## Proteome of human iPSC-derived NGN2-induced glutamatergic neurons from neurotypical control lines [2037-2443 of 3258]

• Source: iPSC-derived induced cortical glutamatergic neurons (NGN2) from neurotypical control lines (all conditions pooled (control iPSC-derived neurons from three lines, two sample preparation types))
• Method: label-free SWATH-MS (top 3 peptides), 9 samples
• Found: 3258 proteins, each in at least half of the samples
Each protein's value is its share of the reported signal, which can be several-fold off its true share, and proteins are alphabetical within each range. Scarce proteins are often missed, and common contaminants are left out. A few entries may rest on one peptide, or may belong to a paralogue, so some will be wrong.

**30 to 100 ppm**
• ABAT, 4-aminobutyrate aminotransferase, mitochondrial
• ABI1, Abl interactor 1
• ACSF2, Medium-chain acyl-CoA ligase ACSF2, mitochondrial
• ADD3, Gamma-adducin
• ADPRS, ADP-ribosylhydrolase ARH3
• AHNAK, Neuroblast differentiation-associated protein AHNAK
• ALKBH5, RNA demethylase ALKBH5
• ANXA1, Annexin A1
• AP1S2, AP-1 complex subunit sigma-2
• AP2S1, AP-2 complex subunit sigma
• AP3S1, AP-3 complex subunit sigma-1
• APPL1, DCC-interacting protein 13-alpha
• ARFGAP1, ADP-ribosylation factor GTPase-activating protein 1
• ARFGAP2, ADP-ribosylation factor GTPase-activating protein 2
• ARG2, Arginase-2, mitochondrial
• ARHGAP17, Rho GTPase-activating protein 17
• ARID3A, AT-rich interactive domain-containing protein 3A
• ARL1, ADP-ribosylation factor-like protein 1
• ARL2BP, ADP-ribosylation factor-like protein 2-binding protein
• ARL8B, ADP-ribosylation factor-like protein 8B
• ARPC1B, Actin-related protein 2/3 complex subunit 1B
• ARRB1, Beta-arrestin-1
• ARSB, Arylsulfatase B
• ATAD3B, ATPase family AAA domain-containing protein 3B
• ATP6V0C, V-type proton ATPase 16 kDa proteolipid subunit c
• ATP6V1G1, V-type proton ATPase subunit G 1
• ATRIP, ATR-interacting protein
• ATXN7L3B, Ataxin-7-like protein 3B
• BACC1, BPTF-associated chromatin complex component 1
• BCCIP, BRCA2 and CDKN1A-interacting protein
• BCKDHA, 2-oxoisovalerate dehydrogenase subunit alpha, mitochondrial
• BCL10, B-cell lymphoma/leukemia 10
• BMS1, Ribosome biogenesis protein BMS1 homolog
• BPHL, Serine hydrolase BPHL
• BRIX1, Ribosome biogenesis protein BRX1 homolog
• BSCL2, Seipin
• BTF3, Transcription factor BTF3
• BTF3L4, Transcription factor BTF3 homolog 4
• BYSL, Bystin
• C19orf12, Protein C19orf12
• CA3, Carbonic anhydrase 3
• CALD1, Caldesmon
• CAMK2G, Calcium/calmodulin-dependent protein kinase type II subunit gamma
• CAMSAP3, Calmodulin-regulated spectrin-associated protein 3
• CAT, Catalase
• CCDC184, Coiled-coil domain-containing protein 184
• CCNK, Cyclin-K
• CD63, CD63 antigen
• CDH2, Cadherin-2
• CDIPT, CDP-diacylglycerol--inositol 3-phosphatidyltransferase
• CDK9, Cyclin-dependent kinase 9
• CDS2, Phosphatidate cytidylyltransferase 2
• CDV3, Protein CDV3 homolog
• CENPF, Centromere protein F
• CGGBP1, CGG triplet repeat-binding protein 1
• CHCHD1, Small ribosomal subunit protein mS37
• CHGA, Chromogranin-A
• CHP1, Calcineurin B homologous protein 1
• CIAO2B, Cytosolic iron-sulfur assembly component 2B
• CLPTM1, Putative lipid scramblase CLPTM1
• CNBP, CCHC-type zinc finger nucleic acid binding protein
• COL12A1, Collagen alpha-1(XII) chain
• COL2A1, Collagen alpha-1(II) chain
• COL6A1, Collagen alpha-1(VI) chain
• COX17, Cytochrome c oxidase copper chaperone
• CPSF2, Cleavage and polyadenylation specificity factor subunit 2
• CRTAP, Cartilage-associated protein
• CRYZL1, Quinone oxidoreductase-like protein 1
• CSNK1A1, Casein kinase I isoform alpha
• CSRP2, Cysteine and glycine-rich protein 2
• CTIF, CBP80/20-dependent translation initiation factor
• CTR9, RNA polymerase-associated protein CTR9 homolog
• CUL2, Cullin-2
• DAAM1, Disheveled-associated activator of morphogenesis 1
• DCAKD, Dephospho-CoA kinase domain-containing protein
• DCPS, m7GpppX diphosphatase
• DFFA, DNA fragmentation factor subunit alpha
• DHFR, Dihydrofolate reductase
• DHX36, ATP-dependent DNA/RNA helicase DHX36
• DIAPH1, Protein diaphanous homolog 1
• DLG3, Disks large homolog 3
• DLG4, Disks large homolog 4
• DMXL2, DmX-like protein 2
• DNAJA3, DnaJ homolog subfamily A member 3, mitochondrial
• DNAJB4, DnaJ homolog subfamily B member 4
• DNAJB6, DnaJ homolog subfamily B member 6
• DNAJC19, Mitochondrial import inner membrane translocase subunit TIM14
• DNAJC3, DnaJ homolog subfamily C member 3
• DPF2, Zinc finger protein ubi-d4
• DPY30, Protein dpy-30 homolog
• EBF1, Transcription factor COE1
• EBNA1BP2, Probable rRNA-processing protein EBP2
• ECHDC1, Ethylmalonyl-CoA decarboxylase
• ECI2, Enoyl-CoA delta isomerase 2
• EIF2B1, Translation initiation factor eIF2B subunit alpha
• EIF2B3, Translation initiation factor eIF2B subunit gamma
• ERG28, Ergosterol biosynthetic protein 28 homolog
• ETHE1, Persulfide dioxygenase ETHE1, mitochondrial
• EXOSC10, Exosome complex component 10
• EXOSC7, Exosome complex component RRP42
• FADS1, Acyl-CoA (8-3)-desaturase
• FAM136A, Protein FAM136A
• FAM169A, Soluble lamin-associated protein of 75 kDa
• FAM3C, Protein FAM3C
• FAM98A, Protein FAM98A
• FAR1, Fatty acyl-CoA reductase 1
• FHL1, Four and a half LIM domains protein 1
• FNTA, Protein farnesyltransferase/geranylgeranyltransferase type-1 subunit alpha
• FTH1, Ferritin heavy chain
• FTL, Ferritin light chain
• FUCA1, Tissue alpha-L-fucosidase
• FXR2, RNA-binding protein FXR2
• GALC, Galactocerebrosidase
• GATD1, Glutamine amidotransferase-like class 1 domain-containing protein 1
• GBE1, 1,4-alpha-glucan-branching enzyme
• GFUS, GDP-L-fucose synthase
• GIGYF2, GRB10-interacting GYF protein 2
• GIPC1, PDZ domain-containing protein GIPC1
• GLMN, Glomulin
• GNB4, Guanine nucleotide-binding protein subunit beta-4
• GNG12, Guanine nucleotide-binding protein G(I)/G(S)/G(O) subunit gamma-12
• GOLGA2, Golgin subfamily A member 2
• GPC4, Glypican-4
• GPX8, Probable glutathione peroxidase 8
• GSKIP, GSK3B-interacting protein
• GSPT2, Eukaryotic peptide chain release factor GTP-binding subunit ERF3B
• GSTK1, Glutathione S-transferase kappa 1
• GTF2A1, Transcription initiation factor IIA subunit 1
• GTF3C3, General transcription factor 3C polypeptide 3
• GTF3C4, General transcription factor 3C polypeptide 4
• GTPBP1, GTP-binding protein 1
• GUK1, Guanylate kinase
• H1-2, Histone H1.2
• H2AX, Histone H2AX
• H3C1, Histone H3.1
• HAT1, Histone acetyltransferase type B catalytic subunit
• HCCS, Holocytochrome c-type synthase
• HDDC2, 5'-deoxynucleotidase HDDC2
• HEXA, Beta-hexosaminidase subunit alpha
• HINT3, Adenosine 5'-monophosphoramidase HINT3
• HMGN1, Non-histone chromosomal protein HMG-14
• HMOX2, Heme oxygenase 2
• HSD17B7, 3-keto-steroid reductase/17-beta-hydroxysteroid dehydrogenase 7
• HSP90AB4P, Putative heat shock protein HSP 90-beta 4
• HSPBP1, Hsp70-binding protein 1
• IKBIP, Inhibitor of nuclear factor kappa-B kinase-interacting protein
• ILVBL, 2-hydroxyacyl-CoA lyase 2
• IMP3, U3 small nucleolar ribonucleoprotein protein IMP3
• INPP4A, Inositol polyphosphate-4-phosphatase type I A
• INPP5F, Phosphatidylinositide phosphatase SAC2
• IQGAP2, Ras GTPase-activating-like protein IQGAP2
• ISOC2, Isochorismatase domain-containing protein 2
• ITGA4, Integrin alpha-4
• ITSN1, Intersectin-1
• JAGN1, Protein jagunal homolog 1
• JAM3, Junctional adhesion molecule C
• KDM3B, Lysine-specific demethylase 3B
• KIAA0930, Uncharacterized protein KIAA0930
• KIF11, Kinesin-like protein KIF11
• KLHL41, Kelch-like protein 41
• KRR1, KRR1 small subunit processome component homolog
• KRT8, Keratin, type II cytoskeletal 8
• LBH, Protein LBH
• LDAH, Lipid droplet-associated hydrolase
• LDLR, Low-density lipoprotein receptor
• LGALS3, Galectin-3
• LGALSL, Galectin-related protein
• LMF2, Lipase maturation factor 2
• LRRC4B, Leucine-rich repeat-containing protein 4B
• LRRFIP2, Leucine-rich repeat flightless-interacting protein 2
• LSM1, U6 snRNA-associated Sm-like protein LSm1
• LSM14B, Protein LSM14 homolog B
• M6PR, Cation-dependent mannose-6-phosphate receptor
• MACROD1, ADP-ribose glycohydrolase MACROD1
• MAP2K4, Dual specificity mitogen-activated protein kinase kinase 4
• MAPK8, Mitogen-activated protein kinase 8
• MCM5, DNA replication licensing factor MCM5
• MCMBP, Mini-chromosome maintenance complex-binding protein
• MCRIP1, Mapk-regulated corepressor-interacting protein 1
• ME1, NADP-dependent malic enzyme
• METAP2, Methionine aminopeptidase 2
• MGST1, Microsomal glutathione S-transferase 1
• MIEN1, Migration and invasion enhancer 1
• MIX23, Protein MIX23
• MLEC, Malectin
• MRPL1, Large ribosomal subunit protein uL1m
• MRPL11, Large ribosomal subunit protein uL11m
• MRPL4, Large ribosomal subunit protein uL4m
• MRPL43, Large ribosomal subunit protein mL43
• MRPL44, Large ribosomal subunit protein mL44
• MRPL49, Large ribosomal subunit protein mL49
• MRPL53, Large ribosomal subunit protein mL53
• MRPL58, Large ribosomal subunit protein mL62
• MRPS31, Small ribosomal subunit protein mS31
• MRPS5, Small ribosomal subunit protein uS5m
• MRPS6, Small ribosomal subunit protein bS6m
• MRPS7, Small ribosomal subunit protein uS7m
• MRPS9, Small ribosomal subunit protein uS9m
• MT-ATP8, ATP synthase F(0) complex subunit 8
• MT-ND1, NADH-ubiquinone oxidoreductase chain 1
• MTOR, Serine/threonine-protein kinase mTOR
• MYO6, Unconventional myosin-VI
• MYOF, Myoferlin
• NADK2, NAD kinase 2, mitochondrial
• NCAPG, Condensin complex subunit 3
• NCAPH, Condensin complex subunit 2
• NCBP2, Nuclear cap-binding protein subunit 2
• NCBP3, Nuclear cap-binding protein subunit 3
• NDRG3, Protein NDRG3
• NDUFA11, NADH dehydrogenase [ubiquinone] 1 alpha subcomplex subunit 11
• NDUFA7, NADH dehydrogenase [ubiquinone] 1 alpha subcomplex subunit 7
• NDUFB3, NADH dehydrogenase [ubiquinone] 1 beta subcomplex subunit 3
• NDUFB7, NADH dehydrogenase [ubiquinone] 1 beta subcomplex subunit 7
• NDUFS4, NADH dehydrogenase [ubiquinone] iron-sulfur protein 4, mitochondrial
• NEK9, Serine/threonine-protein kinase Nek9
• NEUROG2, Neurogenin-2
• NHERF1, Na(+)/H(+) exchange regulatory cofactor NHE-RF1
• NIBAN2, Protein Niban 2
• NIFK, MKI67 FHA domain-interacting nucleolar phosphoprotein
• NIT1, Deaminated glutathione amidase
• NOB1, RNA-binding protein NOB1
• NOC2L, Nucleolar complex protein 2 homolog
• NOL6, Nucleolar protein 6
• NOP9, Nucleolar protein 9
• NRF1, Nuclear respiratory factor 1
• NSA2, Ribosome biogenesis protein NSA2 homolog
• NT5DC1, 5'-nucleotidase domain-containing protein 1
• NUCB2, Nucleobindin-2
• NUDCD2, NudC domain-containing protein 2
• NUDT16L1, Tudor-interacting repair regulator protein
• NUFIP2, FMR1-interacting protein NUFIP2
• NUP160, Nuclear pore complex protein Nup160
• NUP214, Nuclear pore complex protein Nup214
• NUP37, Nucleoporin Nup37
• OCIAD1, OCIA domain-containing protein 1
• OCRL, Inositol polyphosphate 5-phosphatase OCRL
• OGT, UDP-N-acetylglucosamine--peptide N-acetylglucosaminyltransferase 110 kDa subunit
• OSTC, Oligosaccharyltransferase complex subunit OSTC
• PAK3, Serine/threonine-protein kinase PAK 3
• PALM2AKAP2, PALM2-AKAP2 fusion protein
• PARVA, Alpha-parvin
• PC, Pyruvate carboxylase, mitochondrial
• PCYOX1L, Prenylcysteine oxidase 1-like
• PCYT2, Ethanolamine-phosphate cytidylyltransferase
• PDE5A, cGMP-specific 3',5'-cyclic phosphodiesterase
• PDS5A, Sister chromatid cohesion protein PDS5 homolog A
• PDXK, Pyridoxal kinase
• PELO, Protein pelota homolog
• PES1, Pescadillo homolog
• PGAM5, Serine/threonine-protein phosphatase PGAM5, mitochondrial
• PGAP1, GPI inositol-deacylase
• PGM2, Phosphopentomutase
• PHC2, Polyhomeotic-like protein 2
• PIGU, GPI-anchor transamidase component PIGU
• PIK3R4, Phosphoinositide 3-kinase regulatory subunit 4
• PIR, Pirin
• PITRM1, Presequence protease, mitochondrial
• PLOD2, Procollagen-lysine,2-oxoglutarate 5-dioxygenase 2
• PNPT1, Polyribonucleotide nucleotidyltransferase 1, mitochondrial
• POLD1, DNA polymerase delta catalytic subunit
• POLD2, DNA polymerase delta subunit 2
• POLR2C, DNA-directed RNA polymerase II subunit RPB3
• PPIE, Peptidyl-prolyl cis-trans isomerase E
• PPIL3, Peptidyl-prolyl cis-trans isomerase-like 3
• PPIP5K2, Inositol hexakisphosphate and diphosphoinositol-pentakisphosphate kinase 2
• PPM1F, Protein phosphatase 1F
• PPP1R12A, Protein phosphatase 1 regulatory subunit 12A
• PPP1R14B, Protein phosphatase 1 regulatory subunit 14B
• PPP2CB, Serine/threonine-protein phosphatase 2A catalytic subunit beta isoform
• PPP4R2, Serine/threonine-protein phosphatase 4 regulatory subunit 2
• PPP6R3, Serine/threonine-protein phosphatase 6 regulatory subunit 3
• PPWD1, Peptidylprolyl isomerase domain and WD repeat-containing protein 1
• PRP4K, Serine/threonine-protein kinase PRP4 homolog
• PRPS1, Ribose-phosphate pyrophosphokinase 1
• PRPSAP1, Phosphoribosyl pyrophosphate synthase-associated protein 1
• PTDSS1, Phosphatidylserine synthase 1
• PTGES2, Prostaglandin E synthase 2
• PTK2, Focal adhesion kinase 1
• PTMA, Prothymosin alpha
• PTPRF, Receptor-type tyrosine-protein phosphatase F
• PTRHD1, Putative peptidyl-tRNA hydrolase PTRHD1
• PUM3, Pumilio homolog 3
• PYCR1, Pyrroline-5-carboxylate reductase 1, mitochondrial
• PYGL, Glycogen phosphorylase, liver form
• PYM1, Partner of Y14 and mago
• QKI, KH domain-containing RNA-binding protein QKI
• QNG1, Queuosine 5'-phosphate N-glycosylase/hydrolase
• QTRT1, Queuine tRNA-ribosyltransferase catalytic subunit 1
• RAB11B, Ras-related protein Rab-11B
• RAB3C, Ras-related protein Rab-3C
• RAB5A, Ras-related protein Rab-5A
• RAB8B, Ras-related protein Rab-8B
• RABGGTB, Geranylgeranyl transferase type-2 subunit beta
• RABIF, Guanine nucleotide exchange factor MSS4
• RAMAC, RNA guanine-N7 methyltransferase activating subunit
• RAVER1, Ribonucleoprotein PTB-binding 1
• RBBP7, Histone-binding protein RBBP7
• RBBP9, Serine hydrolase RBBP9
• RBM15, RNA-binding protein 15
• RBM17, Splicing factor 45
• RBM22, Pre-mRNA-splicing factor RBM22
• RBM4, RNA-binding protein 4
• RBX1, E3 ubiquitin-protein ligase RBX1
• REPS1, RalBP1-associated Eps domain-containing protein 1
• RETREG3, Reticulophagy regulator 3
• RFC1, Replication factor C subunit 1
• RHOC, Rho-related GTP-binding protein RhoC
• RHOT2, Mitochondrial Rho GTPase 2
• RIDA, 2-iminobutanoate/2-iminopropanoate deaminase
• RMDN1, Regulator of microtubule dynamics protein 1
• RNF2, E3 ubiquitin-protein ligase RING2
• RPF2, Ribosome production factor 2 homolog
• RPL26, Large ribosomal subunit protein uL24
• RPL7L1, Ribosomal protein uL30-like
• RPP30, Ribonuclease P protein subunit p30
• RPRD1A, Regulation of nuclear pre-mRNA domain-containing protein 1A
• RRP9, U3 small nucleolar RNA-interacting protein 2
• SACM1L, Phosphatidylinositol-3-phosphatase SAC1
• SCAMP1, Secretory carrier-associated membrane protein 1
• SCAMP5, Secretory carrier-associated membrane protein 5
• SCOC, Short coiled-coil protein
• SCYL2, SCY1-like protein 2
• SEC24D, Protein transport protein Sec24D
• SEH1L, Nucleoporin SEH1
• SERPINI1, Neuroserpin
• SIN3A, Paired amphipathic helix protein Sin3a
• SIRT2, NAD-dependent protein deacetylase sirtuin-2
• SLC25A22, Mitochondrial glutamate carrier 1
• SLC44A2, Choline transporter-like protein 2
• SLC7A5, Large neutral amino acids transporter small subunit 1
• SMAD2, Mothers against decapentaplegic homolog 2
• SMAP2, Stromal membrane-associated protein 2
• SMARCB1, SWI/SNF-related matrix-associated actin-dependent regulator of chromatin subfamily B member 1
• SMNDC1, Survival of motor neuron-related-splicing factor 30
• SMPD4, Sphingomyelin phosphodiesterase 4
• SNAPIN, SNARE-associated protein Snapin
• SNCB, Beta-synuclein
• SNX1, Sorting nexin-1
• SNX30, Sorting nexin-30
• SPAG7, Sperm-associated antigen 7
• SPARC, SPARC
• SQLE, Squalene monooxygenase
• SREK1, Splicing regulatory glutamine/lysine-rich protein 1
• SRPK1, SRSF protein kinase 1
• SRPK2, SRSF protein kinase 2
• SRPRA, Signal recognition particle receptor subunit alpha
• SRR, Serine racemase
• STAT3, Signal transducer and activator of transcription 3
• STAU2, Double-stranded RNA-binding protein Staufen homolog 2
• STUB1, E3 ubiquitin-protein ligase CHIP
• SUCLG2, Succinate--CoA ligase [GDP-forming] subunit beta, mitochondrial
• SUMO1, Small ubiquitin-related modifier 1
• SUPT5H, Transcription elongation factor SPT5
• SYMPK, Symplekin
• SYN3, Synapsin-3
• SYNRG, Synergin gamma
• TAF15, TATA-binding protein-associated factor 2N
• TBC1D13, TBC1 domain family member 13
• TBCE, Tubulin-specific chaperone E
• TBL1XR1, F-box-like/WD repeat-containing protein TBL1XR1
• TGM2, Protein-glutamine gamma-glutamyltransferase 2
• THOC1, THO complex subunit 1
• THOC2, THO complex subunit 2
• THOC3, THO complex subunit 3
• THOC6, THO complex subunit 6
• TIA1, Cytotoxic granule associated RNA binding protein TIA1
• TIMM50, Mitochondrial import inner membrane translocase subunit TIM50
• TIMM8A, Mitochondrial import inner membrane translocase subunit Tim8 A
• TIMM9, Mitochondrial import inner membrane translocase subunit Tim9
• TMA7, Translation machinery-associated protein 7
• TMCO1, Calcium load-activated calcium channel
• TMED2, Transmembrane emp24 domain-containing protein 2
• TMED5, Transmembrane emp24 domain-containing protein 5
• TMEM11, Transmembrane protein 11, mitochondrial
• TMEM97, Sigma intracellular receptor 2
• TPP1, Tripeptidyl-peptidase 1
• TRMT6, tRNA (adenine(58)-N(1))-methyltransferase non-catalytic subunit TRM6
• TSEN34, tRNA-splicing endonuclease subunit Sen34
• TUBA3E, Tubulin alpha-3E chain
• TUBGCP3, Gamma-tubulin complex component 3
• TUSC3, Dolichyl-diphosphooligosaccharide--protein glycosyltransferase subunit TUSC3
• TYMS, Thymidylate synthase
• UBE2C, Ubiquitin-conjugating enzyme E2 C
• UBE2R2, Ubiquitin-conjugating enzyme E2 R2
• UBE2T, Ubiquitin-conjugating enzyme E2 T
• UBE2V2, Ubiquitin-conjugating enzyme E2 variant 2
• UBXN1, UBX domain-containing protein 1
• UCHL3, Ubiquitin carboxyl-terminal hydrolase isozyme L3
• UMPS, Uridine 5'-monophosphate synthase
• UNC45A, Protein unc-45 homolog A
• UQCRFS1, Cytochrome b-c1 complex subunit Rieske, mitochondrial
• UTP4, U3 small nucleolar RNA-associated protein 4 homolog
• VAC14, Protein VAC14 homolog
• VASP, Vasodilator-stimulated phosphoprotein
• VKORC1, Vitamin K epoxide reductase complex subunit 1
• VPS16, Vacuolar protein sorting-associated protein 16 homolog
• VPS4B, Vacuolar protein sorting-associated protein 4B
• WBP2, WW domain-binding protein 2
• WDR3, WD repeat-containing protein 3
• WDR36, WD repeat-containing protein 36
• WDR5, WD repeat-containing protein 5
• WDR75, WD repeat-containing protein 75
• XPR1, Solute carrier family 53 member 1
• YAP1, Transcriptional coactivator YAP1
• ZC3H14, Zinc finger CCCH domain-containing protein 14
• ZMPSTE24, CAAX prenyl protease 1 homolog
• ZW10, Centromere/kinetochore protein zw10 homolog